PSD-95 complexes from adolescent mouse hippocampus in Fmr1 knockout versus wild type

Loss of the RNA-binding protein FMRP, encoded by Fmr1, causes fragile X syndrome, and FMRP normally restrains translation of many synaptic mRNAs. Anti-FLAG pull-downs of tagged endogenous PSD-95 were made from hippocampus of male Fmr1 knockout and wild-type mice at postnatal day 30, both carrying the tag. Comparing the two shows whether the protein content of PSD-95 complexes depends on FMRP.

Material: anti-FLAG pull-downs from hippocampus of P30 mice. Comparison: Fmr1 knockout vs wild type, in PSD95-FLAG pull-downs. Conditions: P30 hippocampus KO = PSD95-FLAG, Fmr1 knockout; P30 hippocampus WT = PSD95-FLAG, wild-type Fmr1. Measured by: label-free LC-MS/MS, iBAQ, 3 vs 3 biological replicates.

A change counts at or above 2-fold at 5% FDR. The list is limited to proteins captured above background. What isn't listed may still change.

Of 542 proteins tested, 3 were higher and none lower in “P30 hippocampus KO” than in “P30 hippocampus WT”.

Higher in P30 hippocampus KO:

| gene | description | factor |
| --- | --- | --- |
| Dynll2 | Dynein light chain 2, cytoplasmic | 2.9-fold |
| Cd81 | CD81 antigen | 2.7-fold |
| Rpl19 | Large ribosomal subunit protein eL19 | 2-fold |

Very few proteins differ between genotypes here. The dynein light chain Dynll2, which can bind Dlgap scaffolds, is higher in the knockout, along with the tetraspanin CD81 and the ribosomal protein Rpl19. The changes are modest, about two- to threefold.